# TMEM263 Transmembrane protein 263, Sus scrofa [A0A5G2QVT2]

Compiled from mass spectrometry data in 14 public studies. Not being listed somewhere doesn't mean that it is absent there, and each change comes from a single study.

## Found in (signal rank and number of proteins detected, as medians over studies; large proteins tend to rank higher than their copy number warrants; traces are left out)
- pancreas	no. 850 of 6900 (1 study)
- pituitary gland	no. 1500 of 6400 (1 study)
- liver	no. 1500 of 5600 (1 study)
- pancreatic ductal organoids	no. 1900 of 8300 (1 study)
- skeletal muscle	no. 1200 of 3000 (1 study)
- ileum	no. 1400 of 3300 (1 study)
- granulosa cells	no. 1500 of 3100 (1 study)
- proximal colon	no. 1600 of 3500 (1 study)
- stomach pylorus	no. 1500 of 3000 (1 study)
- airway leukocytes	no. 1400 of 2400 (1 study)
- longissimus dorsi muscle	no. 2000 of 5100 (1 study)
- lung	no. 2500 of 6100 (1 study)
- heart	no. 1600 of 2400 (1 study)
- lung	no. 2500 of 4600 (1 study)
- cerebral cortex	no. 2600 of 4600 (1 study)
- caudate nucleus	no. 2900 of 5100 (1 study)
- anterior pituitary cells	no. 4000 of 6400 (1 study)